# Homo sapiens FPR1 (fMet-Leu-Phe receptor)

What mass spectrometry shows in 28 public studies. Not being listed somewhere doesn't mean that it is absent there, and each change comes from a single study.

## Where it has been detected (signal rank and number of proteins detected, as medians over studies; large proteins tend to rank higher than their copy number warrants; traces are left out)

  sputum	#620 of 2600 (1 study)
  blood neutrophils	#920 of 3900 (8 studies, middle half 770 to 1000)
  saliva (microbial community with Homo sapiens)	#700 of 1400 (1 study)
  neutrophils	#1400 of 3200 (3 studies, 1200 to 3300)
  monocytes (Homo sapiens with Zika virus)	#1300 of 2800 (1 study)
  monocytes	#2000 of 3400 (2 studies, 1400 to 2600)
  intermediate monocytes	#2300 of 4100 (1 study)
  iPSC-derived macrophages	#3200 of 7200 (2 studies, 1500 to 4800)
  bronchoalveolar lavage fluid	#2600 of 4600 (1 study)
  monocyte-derived macrophages	#3000 of 5800 (1 study)
  pericytes	#3500 of 6500 (1 study)
  pleura	#3400 of 5500 (1 study)
  peripheral blood AML blasts	#3500 of 5500 (1 study)
  pericytes (Homo sapiens with Human immunodeficiency virus 1 with Severe acute respiratory syndrome coronavirus 2)	#3800 of 6500 (1 study)
  pericytes (Homo sapiens with Severe acute respiratory syndrome coronavirus 2)	#3900 of 6500 (1 study)
  MDA-MB-231 cells	#5600 of 9400 (1 study)
  ovarian tumor	#5700 of 8900 (1 study)

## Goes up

  leukocyte adhesion deficiency vs healthy — purified blood neutrophil granulocytes from humans — 1.7x (n=3)
  7 days storage vs immediate processing, citrate tube — large extracellular vesicles isolated from blood plasma of healthy adults — 18x (n=3)
  periprosthetic joint infection vs non-infectious arthroplasty failure — sonicate fluid from arthroplasty components removed at revision surgery from people — 3.6x (n=24)

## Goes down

  TGFB1 (10 ng/mL, 48 h) vs untreated — human HCCLM3 hepatocellular carcinoma cells — 1.7x (n=3)